== Culture supernatant proteins of Corynebacterium diphtheriae grown with high iron (rows 1–205 of 616) ==

Toxigenic Corynebacterium diphtheriae strain 1737 was grown to log phase in a chemically defined medium supplemented with 40 µM ferric chloride. The cleared, filtered spent medium was concentrated and its proteins identified. Ample iron keeps the regulator DtxR active, and DtxR represses the toxin gene and many iron-uptake genes.

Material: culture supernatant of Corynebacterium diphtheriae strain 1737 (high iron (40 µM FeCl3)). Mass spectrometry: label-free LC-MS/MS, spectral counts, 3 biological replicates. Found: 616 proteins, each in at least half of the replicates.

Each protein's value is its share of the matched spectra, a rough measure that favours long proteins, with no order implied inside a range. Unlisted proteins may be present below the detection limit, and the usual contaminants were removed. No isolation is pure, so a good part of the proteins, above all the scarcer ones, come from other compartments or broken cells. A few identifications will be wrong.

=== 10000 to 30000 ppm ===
gene name	protein
cat1	Succinyl-CoA:Coenzyme A transferase
DIP2069	Putative secreted protein
DIP2190	Putative polyketide synthase subunit
dirA	Alkyl hydroperoxide reductase C
fas	Enoyl-CoA hydratase 2
fusA	Elongation factor G
rpoC	DNA-directed RNA polymerase subunit beta'
tuf	Elongation factor Tu

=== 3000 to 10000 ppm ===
gene	protein name
accBC	Biotin carboxylase
ackA	Acetate kinase
acn	Aconitate hydratase A
adk	Adenylate kinase
argG	Argininosuccinate synthase
argS	Arginine--tRNA ligase
aroH	Phospho-2-dehydro-3-deoxyheptonate aldolase
aspA	Aspartate ammonia-lyase
carB	Carbamoyl-phosphate synthase large chain
clpB	Chaperone protein ClpB
cobN	Putative cobalamin biosynthesis related protein
csp1	Putative secreted antigen
ctaC	Cytochrome c oxidase subunit 2
DIP0115	Inos-1-P_synth domain-containing protein
DIP0483	Putative secreted protein
DIP0581	IMPDH domain-containing protein
DIP0711	DUF4288 domain-containing protein
DIP0775	Resuscitation-promoting factor Rpf1
DIP0874	Putative secreted protein
DIP0956	Putative peptide transport system secreted protein
DIP1057	Putative methylmalonyl-CoA epimerase
DIP1273	Putative methylmalonyl-CoA mutase small subunit
DIP1281	Putative invasion protein
DIP1435	Putative carbohydrate carrier protein (PTS system)
DIP1660	UPF0337 protein DIP1660
DIP1796	Putative ribose/galactose isomerase
DIP1866	Ferritin
DIP1890	Cysteine synthase
DIP2010	Putative surface-anchored membrane protein
DIP2015	Putative exported lipase
DIP2030	Putative NAD(P)H-dependent reductase
DIP2058	Putative purine phosphoribosyltransferase
DIP2093	Putative Sdr-family related adhesin
DIP2115	Putative aldehyde dehydrogenase
DIP2116	Putative membrane anchored protein
DIP2209	Type I-E CRISPR-associated protein Cas7/Cse4/CasC
DIP2284	Putative thioredoxin
DIP2331	Putative aldehyde dehydrogenase
dnaK	Chaperone protein DnaK
fumC	Fumarate hydratase class II
gap	Glyceraldehyde-3-phosphate dehydrogenase
glmS	Glutamine--fructose-6-phosphate aminotransferase [isomerizing]
gltA	Citrate synthase
glyA	Serine hydroxymethyltransferase
glyS	Glycine--tRNA ligase
gpmA	2,3-bisphosphoglycerate-dependent phosphoglycerate mutase
groEL1	Chaperonin GroEL 1
groEL2	Chaperonin GroEL 2
groES	Co-chaperonin GroES
guaA	GMP synthase [glutamine-hydrolyzing]
icd	Isocitrate dehydrogenase
ileS	Isoleucine--tRNA ligase
leuS	Leucine--tRNA ligase
lpdA	Dihydrolipoamide dehydrogenase
lysU	Lysine--tRNA ligase
mdh	Malate dehydrogenase
pckG	Phosphoenolpyruvate carboxykinase [GTP]
pdhC	Dihydrolipoamide acetyltransferase component of pyruvate dehydrogenase complex
pgi	Glucose-6-phosphate isomerase
pgk	Phosphoglycerate kinase
pnp	Polyribonucleotide nucleotidyltransferase
proS	Proline--tRNA ligase
pta	Phosphate acetyltransferase
purH	Bifunctional purine biosynthesis protein PurH
pyc	Pyruvate carboxylase
rplB	Large ribosomal subunit protein uL2
rplE	Large ribosomal subunit protein uL5
rplL	Large ribosomal subunit protein bL12
rpoA	DNA-directed RNA polymerase subunit alpha
rpoB	DNA-directed RNA polymerase subunit beta
rpsA	30S ribosomal protein S1
rpsB	Small ribosomal subunit protein uS2
rpsE	Small ribosomal subunit protein uS5
rpsP	Small ribosomal subunit protein bS16
serS	Serine--tRNA ligase
slpA	Surface layer protein A
tig	Trigger factor
tkt	Transketolase
tpiA	Triosephosphate isomerase
tsf	Elongation factor Ts
valS	Valine--tRNA ligase

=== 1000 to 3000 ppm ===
symbol	description
aceE	Pyruvate dehydrogenase E1 component
adhA	Alcohol dehydrogenase
ag84	Cell wall synthesis protein Wag31
ahcY	Adenosylhomocysteinase
ahpD	Alkyl hydroperoxide reductase AhpD
aspS	Aspartate--tRNA(Asp/Asn) ligase
atpA	ATP synthase subunit alpha
atpD	ATP synthase subunit beta
cspA	Cold-shock protein
dapD	2,3,4,5-tetrahydropyridine-2,6-dicarboxylate N-succinyltransferase
deoC	Deoxyribose-phosphate aldolase
DIP0006	Uncharacterized protein
DIP0154	Putative endopeptidase
DIP0173	Putative membrane protein
DIP0297	Glutamyl-tRNA amidotransferase
DIP0386	Putative ligase
DIP0491	Putative secreted amino acid hydrolase
DIP0511	Putative lysine biosynthesis protein
DIP0534	Putative sugar-binding secreted protein
DIP0544	Putative secreted protein
DIP0571	Putative secreted protein
DIP0615	Putative ABC transport system exported protein
DIP0680	LytR family transcriptional regulator
DIP0682	Putative mannose-1-phosphate guanyltransferase
DIP0687	Putative phosphomannomutase
DIP0690	Putative secreted protein
DIP0878	ABM domain-containing protein
DIP0964	Putative protease
DIP1030	LUD_dom domain-containing protein
DIP1064	Putative thioredoxin-like protein
DIP1287	UPF0210 protein DIP1287
DIP1394	Coproheme decarboxylase
DIP1455	PspA/IM30 family protein
DIP1546	DivIVA domain-containing protein
DIP1552	Alpha-1,4 glucan phosphorylase
DIP1605	Putative membrane protein
DIP1631	Fe-S_biosyn domain-containing protein
DIP1726	4-alpha-glucanotransferase
DIP1728	Putative peptidase
DIP1798	Aminopeptidase N
DIP1811	Putative zinc-binding dehydrogenase
DIP1926	Putative prolyl oligopeptidase
DIP2007	Rhodanese domain-containing protein
DIP2017	Putative secreted protein
DIP2032	Putative protease
DIP2037	Putative peptidase
DIP2066	Putative surface-anchored fimbrial associated protein
DIP2130	Putative phosphoribosylformylglycinamidine synthase
DIP2194	Putative secreted antigen
DIP2207	Conserved putative secreted protein
DIP2276	UspA domain-containing protein
DIP2282	PspA/IM30 family protein
DIP2303	Putative DNA protection during starvation protein
DIP2306	Putative hydrolase
DIP2346	UPF0371 protein DIP2346
dtxR	Diphtheria toxin repressor
etfB	Electron transfer flavoprotein beta-subunit
fba	Fructose-bisphosphate aldolase
fhs	Formate--tetrahydrofolate ligase
frr	Ribosome-recycling factor
ftsZ	Cell division protein FtsZ
gatB	Aspartyl/glutamyl-tRNA(Asn/Gln) amidotransferase subunit B
gdh	Glutamate dehydrogenase
glgX	Glycogen operon protein
glpK	Glycerol kinase
gltX	Glutamate--tRNA ligase
hemC	Porphobilinogen deaminase
ilvC	Ketol-acid reductoisomerase (NADP(+))
metG	Methionine--tRNA ligase
murE	UDP-N-acetylmuramoyl-L-alanyl-D-glutamate--2,6-diaminopimelate ligase
nrdF1	Ribonucleoside-diphosphate reductase subunit beta
odhI	Oxoglutarate dehydrogenase inhibitor
pccB1	Propionyl CoA carboxylase beta chain 1
pgl	6-phosphogluconolactonase
pgm	Phosphoglucomutase (alpha-D-glucose-1,6-bisphosphate-dependent)
pheT	Phenylalanine--tRNA ligase beta subunit
polA	DNA polymerase I
ppiA	Peptidyl-prolyl cis-trans isomerase
prfB	Peptide chain release factor 2
ptsI	Phosphoenolpyruvate-protein phosphotransferase
purB	Adenylosuccinate lyase
purC	Phosphoribosylaminoimidazole-succinocarboxamide synthase
pycB	Pyruvate carboxylase subunit B
pyk	Pyruvate kinase
pyrE	Orotate phosphoribosyltransferase
pyrH	Uridylate kinase
rbfA	Ribosome-binding factor A
ribH	6,7-dimethyl-8-ribityllumazine synthase
rplA	Large ribosomal subunit protein uL1
rplD	Large ribosomal subunit protein uL4
rplF	Large ribosomal subunit protein uL6
rplO	Large ribosomal subunit protein uL15
rplQ	Large ribosomal subunit protein bL17
rplR	Large ribosomal subunit protein uL18
rplV	Large ribosomal subunit protein uL22
rplX	Large ribosomal subunit protein uL24
rpmB	Large ribosomal subunit protein bL28
rpmD	Large ribosomal subunit protein uL30
rpsC	Small ribosomal subunit protein uS3
rpsD	Small ribosomal subunit protein uS4
rpsF	Small ribosomal subunit protein bS6
rpsG	Small ribosomal subunit protein uS7
rpsH	Small ribosomal subunit protein uS8
rpsI	30S ribosomal protein S9
rpsJ	Small ribosomal subunit protein uS10
rpsQ	Small ribosomal subunit protein uS17
rpsS	Small ribosomal subunit protein uS19
sbm	Putative methylmalonyl-CoA mutase large subunit
serA	D-3-phosphoglycerate dehydrogenase
sodA	Superoxide dismutase [Mn]
tal	Transaldolase
thiC	Phosphomethylpyrimidine synthase
thrA	Homoserine dehydrogenase
thrC	Threonine synthase
trpS	Tryptophan--tRNA ligase
trxB	Thioredoxin reductase

Alongside predicted secreted proteins and surface layer protein A, the supernatant contains many abundant cytoplasmic proteins, including EF-Tu, RNA polymerase, TCA-cycle enzymes and chaperones, which suggests a substantial contribution from cell lysis. The iron-storage protein ferritin is detected, as expected when iron is plentiful.